# Maltitol

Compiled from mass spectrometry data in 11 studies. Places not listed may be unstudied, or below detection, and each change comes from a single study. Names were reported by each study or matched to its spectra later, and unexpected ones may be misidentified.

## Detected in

  cultured cells (Cryptococcus neoformans) | 1 study
  whole body (Drosophila melanogaster) | 1 study
  head (Drosophila melanogaster) | 1 study
  fruit (Eriobotrya japonica) | 1 study
  feces (Felis catus) | 1 study
  saliva (Homo sapiens) | 1 study
  cecal contents (Mus musculus with Clostridium sporogenes) | 1 study
  feces (Mus musculus with Clostridium sporogenes) | 1 study
  blood serum (Mus musculus) | 1 study
  urine (Mus musculus) | 1 study
  cecal contents (Mus musculus with Bacteroides thetaiotaomicron with Clostridium sporogenes with Escherichia coli) | 1 study
  cecal contents (Mus musculus with Bacteroides thetaiotaomicron with Clostridium sporogenes with Escherichia coli with Clostridioides difficile) | 1 study
  heart ventricle (Mus musculus) | 1 study
  skeletal muscle (Mus musculus) | 1 study
  subcutaneous adipose tissue (Mus musculus) | 1 study
  fruit (Prunus armeniaca) | 1 study
  root (Thesium chinense) | 1 study
  haustorium (Thesium chinense) | 1 study

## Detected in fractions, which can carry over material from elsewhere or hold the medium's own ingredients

  cultured cells, culture medium (Eggerthella lenta) | 1 study

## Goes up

  cecal contents of gnotobiotic Swiss Webster mice colonized with B. thetaiotaomicron, C. sporogenes and E. coli | wild-type vs toxin-deficient C. difficile R20291 infection | 6.9-fold (n=5)
  feces of healthy adult domestic shorthair cats | clindamycin with placebo (days 26-28) vs baseline | 4.9-fold (n=8)
  feces of healthy adult domestic shorthair research cats | clindamycin with placebo (end of 21-day treatment) vs baseline | 9.4-fold (n=4)
  feces of healthy adult domestic shorthair research cats | clindamycin with synbiotic (end of 21-day treatment) vs baseline | 6.7-fold (n=7)
  bodies of adult Drosophila melanogaster flies | high-fat diet (cornmeal + 15% coconut oil) vs non-fat cornmeal diet | 3.9-fold (n=24)

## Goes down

  serum of germ-free Swiss Webster mice mono-colonized with Clostridium sporogenes | fldC mutant vs wild-type Clostridium sporogenes colonization | 1.9-fold (n=5)